== Negative-mode lipid profile of oleic acid-loaded human Huh7 hepatoma cells carrying an empty vector ==

Huh7 is a human hepatocellular carcinoma line widely used as a model of liver cells. These cells carried an empty expression vector and served as the control for cells overexpressing or silencing GCKR or PPP1R3B, genes whose variants are linked to fatty liver disease. The cells were first starved of lipids in delipidated serum and then fed 200 µM oleic acid bound to albumin for 24 hours to drive fat storage. Negative-ion mode mainly detects free fatty acids and acidic and ethanolamine phospholipids.

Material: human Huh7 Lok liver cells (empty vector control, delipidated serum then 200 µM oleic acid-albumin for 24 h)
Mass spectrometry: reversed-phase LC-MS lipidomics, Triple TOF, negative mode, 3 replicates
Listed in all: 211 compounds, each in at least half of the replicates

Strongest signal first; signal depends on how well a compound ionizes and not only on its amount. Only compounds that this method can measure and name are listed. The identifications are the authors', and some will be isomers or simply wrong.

FA 18:1
FA 16:0
FA 18:0
FA 20:2
FA 18:2
PE 38:3
FA 22:3
FA 20:1
PS 38:4
PC 34:1
PI 38:3
Arachidonic acid
PE 36:1
PE 40:6
PE 38:6
PE 38:2
PE 34:3
CL 74:7
PS 38:3
PC 36:1
PC 34:2
PC 32:1
PS 36:2
FA 22:2
PI 38:4
PG 36:2
PS 34:1
FA 24:1
PG 34:1
PE 38:1
FA 22:1
PE 36:2
PE 40:8
Cer 18:1;O2/24:1
PE 36:5
PE 40:4
PS 40:6
PC 36:3
PS 40:5
PI 34:1
CL 76:5
PE 32:1
PG 40:7
PE 40:3
FA 24:3
PE 35:2
Cer 18:1;O2/24:0
PE 42:4
FA 20:0
PC 32:2
PG 36:1
PG 38:4
PC 38:4
LPE 18:1
PE 42:5
PI 38:2
FA 22:0
PG 36:3
PG 38:3
PG 34:2
PE 36:0
FA 24:2
PC 34:3
PG 40:6
PC 30:0
PI 36:2
PI 36:3
Cer 18:1;O2/16:0
PE 44:5
PC 38:2
PE 40:2
FA 24:0
PE 39:4
PG 38:5
PE 39:3
PC 38:7
PE 35:4
PC 33:1
PS 36:3
PE 33:2
PG 40:5
PE 37:2
PC 35:1
PC 30:1
PE P-38:3
CL 66:3
PE 35:1
PS 38:5
PE P-36:4
Cer 18:0;O2/16:0
PC 38:5
PS 40:4
PE P-40:3
PE 37:5
PS 37:3
PE P-38:4
PE 33:1
PE 37:1
PC 31:1
PE P-40:4
PG 34:3
PE 42:7
PI 38:5
PG 42:8
PE 32:0
PC 31:0
PC 38:6
PG 38:2
PE 35:3
PC 33:2
PI 40:5
PC 36:5
PE P-36:3
PC 35:2
PE P-38:5
CL 66:1
PE 44:4
PS 34:2
CL 68:4
PC 32:3
CL 70:4
PE 30:0
PC 36:0
CerP 42:2
PE 34:4
PA 36:2
PI 34:2
PC 33:0
PE 39:1
PE 31:1
PE P-36:2
PG 36:4
PE P-34:1
PG 42:7
PE 39:2
PE P-38:1
PI 36:4
PG 32:1
PG 42:9
PI 36:1
PS 36:4
PC 37:1
PA 34:2
PC 40:4
CL 64:1
CL 70:5
PA 32:1
PA 38:4
PS 32:1
PE 33:0
Cer 18:1;O2/18:0
PC 42:10
PI 40:6
PC 37:3
PE 35:0
PC 30:2
PG 40:8
CL 68:3
CerP 34:1
PE 36:6
PC 40:2
CL 72:4
PA 34:1
PE P-42:5
PC 40:6
PE 42:2
PG 38:6
PS 42:5
PG 38:7
PI 39:4
PE 38:0
PE P-34:2
PC 29:0
PE P-42:6
PE P-38:6
PC 28:0
PE 41:6
PC 40:3
PC 37:2
PE P-40:6
CL 66:4
PC 37:4
PA 38:2
PG 32:2
PG 33:0
PA 36:1
PG 36:0
LPE 17:0
PG 33:1
PG 32:0
PG 42:10
PE 31:0
PA 36:4
PE P-32:1
PC 42:4
CL 68:5
PS 38:6
CerP 34:0
CL 68:2
PC 42:2
Cer 18:1;O2/18:1
CL 72:5
PG 36:5
LPE 22:5
CL 72:6
Cer 18:1;O2/12:0
PA 32:0
PA 35:1
CerP 32:0
PE P-32:0
PA 38:6

Oleic acid (FA 18:1) is by far the strongest feature, which fits the oleate the cells were fed, and palmitic and stearic acids follow. Below the free fatty acids, ethanolamine, serine and inositol phospholipids dominate, many with polyunsaturated chains such as PE 38:3 and PS 38:4. Ionization efficiency differs between lipid classes, so intensities compare best within a class.